Title: rpmB (Large ribosomal subunit protein bL28), Staphylococcus aureus

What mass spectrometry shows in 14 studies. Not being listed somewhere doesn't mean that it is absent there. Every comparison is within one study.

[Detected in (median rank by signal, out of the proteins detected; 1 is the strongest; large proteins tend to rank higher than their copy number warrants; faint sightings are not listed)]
  cultured cells [#430 of 1400 (13 studies, middle half 120 to 630)]

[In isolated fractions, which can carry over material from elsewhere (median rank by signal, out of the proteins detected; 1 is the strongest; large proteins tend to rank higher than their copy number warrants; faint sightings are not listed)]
  cultured cells, culture medium [#330 of 1400 (1 study)]

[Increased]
  monensin-resistant mutant 2 vs susceptible parent strain [Staphylococcus aureus USA300 JE2 strains grown in Mueller-Hinton broth]: 1.5× (n=2)
  monensin-resistant mutant 3 vs susceptible parent strain [Staphylococcus aureus USA300 JE2 strains grown in Mueller-Hinton broth]: 1.3× (n=2)
  monensin-resistant mutant 4 vs susceptible parent strain [Staphylococcus aureus USA300 JE2 strains grown in Mueller-Hinton broth]: 1.8× (n=2)

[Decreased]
  3.13 µM I16 vs DMSO, exponential phase [Staphylococcus aureus NCTC 8325 cultures in exponential growth phase]: 1.5× (n=3)
  6 µM L15 (5 h) vs DMSO [Staphylococcus aureus USA300 Lac (JE2) cells]: 2.1× (n=4)
  cefazolin (16 µg/mL) vs untreated [Staphylococcus aureus USA300 JE2 cultures in BHI broth]: 2× (n=3)
  growth in milk vs growth on BHI [Staphylococcus aureus JE2 (MRSA) cultures grown on agar]: 7.4× (n=5)